== Proteome of formalin-fixed human esophageal biopsies: adenocarcinoma, squamous cell carcinoma and normal esophagus [1-264 of 5825] ==

Endoscopic biopsies were taken from the human esophagus, embedded in paraffin after formalin fixation, and analysed by label-free mass spectrometry. The cohort includes esophageal adenocarcinomas sampled before neoadjuvant treatment, either FLOT chemotherapy (fluorouracil, leucovorin, oxaliplatin, docetaxel) or CROSS chemoradiotherapy. It also includes esophageal squamous cell carcinomas and normal esophageal tissue. All of these biopsies are pooled here into one overall profile of esophageal tissue.

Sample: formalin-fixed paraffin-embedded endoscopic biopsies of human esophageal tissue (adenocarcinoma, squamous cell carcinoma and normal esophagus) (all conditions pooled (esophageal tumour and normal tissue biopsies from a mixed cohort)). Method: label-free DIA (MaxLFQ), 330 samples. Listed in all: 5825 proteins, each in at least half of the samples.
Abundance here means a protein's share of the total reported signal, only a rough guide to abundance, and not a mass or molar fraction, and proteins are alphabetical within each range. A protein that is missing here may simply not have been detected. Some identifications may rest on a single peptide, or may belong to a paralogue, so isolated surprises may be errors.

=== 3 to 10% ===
  ACTG2 Actin, gamma-enteric smooth muscle [P63267]
  H2AC11/H2AC7/H2AC12/… Histone H2A type 1 [P0C0S8]

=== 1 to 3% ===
  EEF1A1 Elongation factor 1-alpha 1 [P68104]
  H4C1 Histone H4 [P62805]
  KRT13 Keratin, type I cytoskeletal 13 [P13646]
  KRT19 Keratin, type I cytoskeletal 19 [P08727]
  KRT4 Keratin, type II cytoskeletal 4 [P19013]
  KRT5 Keratin, type II cytoskeletal 5 [P13647]
  KRT6A Keratin, type II cytoskeletal 6A [P02538]
  KRT6B Keratin, type II cytoskeletal 6B [P04259]
  VIM Vimentin [P08670]

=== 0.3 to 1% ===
  ACTB/ACTG1 Actin, cytoplasmic 1 [P60709]
  AGR2 Anterior gradient protein 2 homolog [O95994]
  ALB Albumin [P02768]
  ANXA1 Annexin A1 [P04083]
  ANXA2 Annexin A2 [P07355]
  ANXA5 Annexin A5 [P08758]
  COL1A1 Collagen alpha-1(I) chain [P02452]
  COL1A2 Collagen alpha-2(I) chain [P08123]
  FGA Fibrinogen alpha chain [P02671]
  FGB Fibrinogen beta chain [P02675]
  FGG Fibrinogen gamma chain [P02679]
  H1-4 Histone H1.4 [P10412]
  H1-5 Histone H1.5 [P16401]
  H2BC12 Histone H2B type 1-K [O60814]
  HBA1 Hemoglobin subunit alpha [P69905]
  HSP90B1 Endoplasmin [P14625]
  HSPA5 Endoplasmic reticulum chaperone BiP [P11021]
  HSPA8 Heat shock cognate 71 kDa protein [P11142]
  HSPE1 10 kDa heat shock protein, mitochondrial [P61604]
  IGHA1 Immunoglobulin heavy constant alpha 1 [P01876]
  KRT14 Keratin, type I cytoskeletal 14 [P02533]
  KRT18 Keratin, type I cytoskeletal 18 [P05783]
  KRT8 Keratin, type II cytoskeletal 8 [P05787]
  MYL6 Myosin light polypeptide 6 [P60660]
  PKM Pyruvate kinase PKM [P14618]
  PPIA Peptidyl-prolyl cis-trans isomerase A [P62937]
  PRDX1 Peroxiredoxin-1 [Q06830]
  RPS27A Ubiquitin-ribosomal protein eS31 fusion protein [P62979]
  S100A8 Protein S100-A8 [P05109]
  S100A9 Protein S100-A9 [P06702]
  TPM4 Tropomyosin alpha-4 chain [P67936]
  TUBB4B Tubulin beta-4B chain [P68371]

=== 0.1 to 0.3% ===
  ACTN4 Alpha-actinin-4 [O43707]
  ALDOA Fructose-bisphosphate aldolase A [P04075]
  ANXA4 Annexin A4 [P09525]
  ARF3/ARF1 ADP-ribosylation factor 3 [P61204]
  ARF4 ADP-ribosylation factor 4 [P18085]
  ATP5F1A ATP synthase F(1) complex subunit alpha, mitochondrial [P25705]
  ATP5F1B ATP synthase F(1) complex subunit beta, mitochondrial [P06576]
  CAPZA1 F-actin-capping protein subunit alpha-1 [P52907]
  CEACAM5 Cell adhesion molecule CEACAM5 [P06731]
  CFL1 Cofilin-1 [P23528]
  CLIC1 Chloride intracellular channel protein 1 [O00299]
  CLTC Clathrin heavy chain 1 [Q00610]
  COL3A1 Collagen alpha-1(III) chain [P02461]
  COL6A1 Collagen alpha-1(VI) chain [P12109]
  COL6A2 Collagen alpha-2(VI) chain [P12110]
  COL6A3 Collagen alpha-3(VI) chain [P12111]
  CSTB Cystatin-B [P04080]
  DDOST Dolichyl-diphosphooligosaccharide--protein glycosyltransferase 48 kDa subunit [P39656]
  DDX39B Spliceosome RNA helicase DDX39B [Q13838]
  DDX5 Probable ATP-dependent RNA helicase DDX5 [P17844]
  DSP Desmoplakin [P15924]
  EEF1D Elongation factor 1-delta [P29692]
  EEF1G Elongation factor 1-gamma [P26641]
  EEF2 Elongation factor 2 [P13639]
  EIF4A1 Eukaryotic initiation factor 4A-I [P60842]
  EZR Ezrin [P15311]
  FABP5 Fatty acid-binding protein 5 [Q01469]
  FAU Ubiquitin-like FUBI-ribosomal protein eS30 fusion protein [P62861]
  FBL rRNA 2'-O-methyltransferase fibrillarin [P22087]
  FBN1 Fibrillin-1 [P35555]
  FLNA Filamin-A [P21333]
  FN1 Fibronectin [P02751]
  GANAB Neutral alpha-glucosidase AB [Q14697]
  GAPDH Glyceraldehyde-3-phosphate dehydrogenase [P04406]
  GPI Glucose-6-phosphate isomerase [P06744]
  GSN Gelsolin [P06396]
  GSTP1 Glutathione S-transferase P [P09211]
  H2BC26 Histone H2B type 3-B [Q8N257]
  HBB Hemoglobin subunit beta [P68871]
  HLA-A HLA class I histocompatibility antigen, A alpha chain [P04439]
  HNRNPA1 Heterogeneous nuclear ribonucleoprotein A1 [P09651]
  HNRNPA2B1 Heterogeneous nuclear ribonucleoproteins A2/B1 [P22626]
  HNRNPK Heterogeneous nuclear ribonucleoprotein K [P61978]
  HNRNPU Heterogeneous nuclear ribonucleoprotein U [Q00839]
  HSP90AB1 Heat shock protein HSP 90-beta [P08238]
  HSPA1A/HSPA1B Heat shock 70 kDa protein 1A [P0DMV8]
  HSPB1 Heat shock protein beta-1 [P04792]
  HSPD1 60 kDa heat shock protein, mitochondrial [P10809]
  IDH2 Isocitrate dehydrogenase [NADP], mitochondrial [P48735]
  IGHG1 Immunoglobulin heavy constant gamma 1 [P01857]
  KRT1 Keratin, type II cytoskeletal 1 [P04264]
  KRT10 Keratin, type I cytoskeletal 10 [P13645]
  KRT16 Keratin, type I cytoskeletal 16 [P08779]
  KRT17 Keratin, type I cytoskeletal 17 [Q04695]
  KRT9 Keratin, type I cytoskeletal 9 [P35527]
  LDHA L-lactate dehydrogenase A chain [P00338]
  LGALS3 Galectin-3 [P17931]
  LGALS7 Galectin-7 [P47929]
  LMNA Prelamin-A/C [P02545]
  LTF Lactotransferrin [P02788]
  MACROH2A1 Core histone macro-H2A.1 [O75367]
  MPO Myeloperoxidase [P05164]
  MSN Moesin [P26038]
  MUC5AC Mucin-5AC [P98088]
  MYH9 Myosin-9 [P35579]
  MYL9 Myosin regulatory light polypeptide 9 [P24844]
  NCL Nucleolin [P19338]
  NME1 Nucleoside diphosphate kinase A [P15531]
  PDIA3 Protein disulfide-isomerase A3 [P30101]
  PFN1 Profilin-1 [P07737]
  PGK1 Phosphoglycerate kinase 1 [P00558]
  PLS3 Plastin-3 [P13797]
  PPIB Peptidyl-prolyl cis-trans isomerase B [P23284]
  PRDX2 Peroxiredoxin-2 [P32119]
  PRDX5 Peroxiredoxin-5, mitochondrial [P30044]
  PRDX6 Peroxiredoxin-6 [P30041]
  RACK1 Small ribosomal subunit protein RACK1 [P63244]
  RPL10A Large ribosomal subunit protein uL1 [P62906]
  RPL13 Large ribosomal subunit protein eL13 [P26373]
  RPL15 Large ribosomal subunit protein eL15 [P61313]
  RPL22 Large ribosomal subunit protein eL22 [P35268]
  RPL27A Large ribosomal subunit protein uL15 [P46776]
  RPL38 Large ribosomal subunit protein eL38 [P63173]
  RPL4 Large ribosomal subunit protein uL4 [P36578]
  RPL6 Large ribosomal subunit protein eL6 [Q02878]
  RPL7 Large ribosomal subunit protein uL30 [P18124]
  RPL7A Large ribosomal subunit protein eL8 [P62424]
  RPL8 Large ribosomal subunit protein uL2 [P62917]
  RPS13 Small ribosomal subunit protein uS15 [P62277]
  RPS16 Small ribosomal subunit protein uS9 [P62249]
  RPS18 Small ribosomal subunit protein uS13 [P62269]
  RPS25 Small ribosomal subunit protein eS25 [P62851]
  RPS3 Small ribosomal subunit protein uS3 [P23396]
  RPS4X Small ribosomal subunit protein eS4, X isoform [P62701]
  RPS9 Small ribosomal subunit protein uS4 [P46781]
  RPSA Small ribosomal subunit protein uS2 [P08865]
  S100A11 Protein S100-A11 [P31949]
  S100A2 Protein S100-A2 [P29034]
  S100A6 Protein S100-A6 [P06703]
  SFN 14-3-3 protein sigma [P31947]
  SFPQ Splicing factor, proline- and glutamine-rich [P23246]
  SLC25A5 ADP/ATP translocase 2 [P05141]
  SNRPB Small nuclear ribonucleoprotein-associated proteins B and B' [P14678]
  SRSF2 Serine/arginine-rich splicing factor 2 [Q01130]
  SRSF3 Serine/arginine-rich splicing factor 3 [P84103]
  SRSF6 Serine/arginine-rich splicing factor 6 [Q13247]
  TAGLN2 Transgelin-2 [P37802]
  TGFBI Transforming growth factor-beta-induced protein ig-h3 [Q15582]
  TPM3 Tropomyosin alpha-3 chain [P06753]
  TUBA1C Tubulin alpha-1C chain [Q9BQE3]
  TUBA4A Tubulin alpha-4A chain [P68366]
  YWHAZ 14-3-3 protein zeta/delta [P63104]

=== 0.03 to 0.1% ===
  ACTN1 Alpha-actinin-1 [P12814]
  ACTR3 Actin-related protein 3 [P61158]
  AHCY Adenosylhomocysteinase [P23526]
  AHNAK Neuroblast differentiation-associated protein AHNAK [Q09666]
  AKR1B10 Aldo-keto reductase family 1 member B10 [O60218]
  ALDH2 Aldehyde dehydrogenase, mitochondrial [P05091]
  ANXA11 Annexin A11 [P50995]
  ANXA3 Annexin A3 [P12429]
  ANXA6 Annexin A6 [P08133]
  APOA1 Apolipoprotein A-I [P02647]
  ARF5 ADP-ribosylation factor 5 [P84085]
  ARPC3 Actin-related protein 2/3 complex subunit 3 [O15145]
  ARPC4 Actin-related protein 2/3 complex subunit 4 [P59998]
  ATP1A1 Sodium/potassium-transporting ATPase subunit alpha-1 [P05023]
  ATP5PB ATP synthase peripheral stalk subunit b, mitochondrial [P24539]
  AZU1 Azurocidin [P20160]
  C3 Complement C3 [P01024]
  CA2 Carbonic anhydrase 2 [P00918]
  CALR Calreticulin [P27797]
  CAPN1 Calpain-1 catalytic subunit [P07384]
  CCT8 T-complex protein 1 subunit theta [P50990]
  CKMT1A Creatine kinase U-type, mitochondrial [P12532]
  CNDP2 Cytosolic non-specific dipeptidase [Q96KP4]
  COX5A Cytochrome c oxidase subunit 5A, mitochondrial [P20674]
  COX6C Cytochrome c oxidase subunit 6C [P09669]
  CRNN Cornulin [Q9UBG3]
  CTSD Cathepsin D [P07339]
  CTSG Cathepsin G [P08311]
  CYCS Cytochrome c [P99999]
  EMILIN1 EMILIN-1 [Q9Y6C2]
  GDI2 Rab GDP dissociation inhibitor beta [P50395]
  GOT2 Aspartate aminotransferase, mitochondrial [P00505]
  H2AZ1/H2AZ2 Histone H2A.Z [P0C0S5]
  H2BC1 Histone H2B type 1-A [Q96A08]
  H3C1/H3-3A/H3C15 Histone H3.1 [P68431]
  HNRNPA3 Heterogeneous nuclear ribonucleoprotein A3 [P51991]
  HNRNPM Heterogeneous nuclear ribonucleoprotein M [P52272]
  HP Haptoglobin [P00738]
  HSP90AA1 Heat shock protein HSP 90-alpha [P07900]
  HSPG2 Basement membrane-specific heparan sulfate proteoglycan core protein [P98160]
  IGKV3-15 Immunoglobulin kappa variable 3-15 [P01624]
  JUP Junction plakoglobin [P14923]
  KRT7 Keratin, type II cytoskeletal 7 [P08729]
  LAMP1 Lysosome-associated membrane glycoprotein 1 [P11279]
  LDHB L-lactate dehydrogenase B chain [P07195]
  LGALS1 Galectin-1 [P09382]
  LGALS4 Galectin-4 [P56470]
  LMNB1 Lamin-B1 [P20700]
  MDH2 Malate dehydrogenase, mitochondrial [P40926]
  MT-CO2 Cytochrome c oxidase subunit 2 [P00403]
  MYH11 Myosin-11 [P35749]
  MYH14 Myosin-14 [Q7Z406]
  NONO Non-POU domain-containing octamer-binding protein [Q15233]
  NPM1 Nucleophosmin [P06748]
  P4HB Protein disulfide-isomerase [P07237]
  PABPC1 Polyadenylate-binding protein 1 [P11940]
  PDLIM1 PDZ and LIM domain protein 1 [O00151]
  PHB1 Prohibitin 1 [P35232]
  PHB2 Prohibitin-2 [Q99623]
  PLEC Plectin [Q15149]
  PSME1 Proteasome activator complex subunit 1 [Q06323]
  RAB33B Ras-related protein Rab-33B [Q9H082]
  RAN GTP-binding nuclear protein Ran [P62826]
  RAP1A Ras-related protein Rap-1A [P62834]
  RBMX RNA-binding motif protein, X chromosome [P38159]
  RPL18A Large ribosomal subunit protein eL20 [Q02543]
  RPL23A Large ribosomal subunit protein uL23 [P62750]
  RPL24 Large ribosomal subunit protein eL24 [P83731]
  RPL26 Large ribosomal subunit protein uL24 [P61254]
  RPL32 Large ribosomal subunit protein eL32 [P62910]
  RPL34 Large ribosomal subunit protein eL34 [P49207]
  RPL35A Large ribosomal subunit protein eL33 [P18077]
  RPN2 Dolichyl-diphosphooligosaccharide--protein glycosyltransferase subunit 2 [P04844]
  RPS10 Small ribosomal subunit protein eS10 [P46783]
  RPS11 Small ribosomal subunit protein uS17 [P62280]
  RPS15A Small ribosomal subunit protein uS8 [P62244]
  RPS19 Small ribosomal subunit protein eS19 [P39019]
  RPS2 Small ribosomal subunit protein uS5 [P15880]
  RPS20 Small ribosomal subunit protein uS10 [P60866]
  RPS21 Small ribosomal subunit protein eS21 [P63220]
  RPS3A Small ribosomal subunit protein eS1 [P61247]
  RPS6 Small ribosomal subunit protein eS6 [P62753]
  RTN4 Reticulon-4 [Q9NQC3]
  S100P Protein S100-P [P25815]
  SERPINA3 Alpha-1-antichymotrypsin [P01011]
  SND1 Staphylococcal nuclease domain-containing protein 1 [Q7KZF4]
  SOD2 Superoxide dismutase [Mn], mitochondrial [P04179]
  SRSF7 Serine/arginine-rich splicing factor 7 [Q16629]
  STIP1 Stress-induced-phosphoprotein 1 [P31948]
  STOM Stomatin [P27105]
  STT3A Dolichyl-diphosphooligosaccharide--protein glycosyltransferase subunit STT3A [P46977]
  SUB1 Activated RNA polymerase II transcriptional coactivator p15 [P53999]
  SYNCRIP Heterogeneous nuclear ribonucleoprotein Q [O60506]
  TAF15 TATA-binding protein-associated factor 2N [Q92804]
  TAGLN Transgelin [Q01995]
  TF Serotransferrin [P02787]
  TKT Transketolase [P29401]
  TMED10 Transmembrane emp24 domain-containing protein 10 [P49755]
  TMEM109 Voltage-gated monoatomic cation channel TMEM109 [Q9BVC6]
  TPI1 Triosephosphate isomerase [P60174]
  TPM1 Tropomyosin alpha-1 chain [P09493]
  TUFM Elongation factor Tu, mitochondrial [P49411]
  VCL Vinculin [P18206]
  VCP Transitional endoplasmic reticulum ATPase [P55072]
  VPS35 Vacuolar protein sorting-associated protein 35 [Q96QK1]
  WDR1 WD repeat-containing protein 1 [O75083]
  XRCC5 X-ray repair cross-complementing protein 5 [P13010]
  YWHAE 14-3-3 protein epsilon [P62258]
  YWHAG 14-3-3 protein gamma [P61981]

The list combines two epithelia: keratins of stratified squamous epithelium (KRT13, KRT4, KRT5, KRT6A/B, KRT14) come from normal mucosa and squamous carcinoma, while simple-epithelial keratins (KRT8, KRT18, KRT19) and the mucus-associated AGR2 mark glandular adenocarcinoma. Smooth muscle actin (ACTG2) and type I collagen point to the muscle and connective tissue wall. Hemoglobin, fibrinogen and albumin show that the biopsies contain blood, and S100A8/S100A9 suggest neutrophils.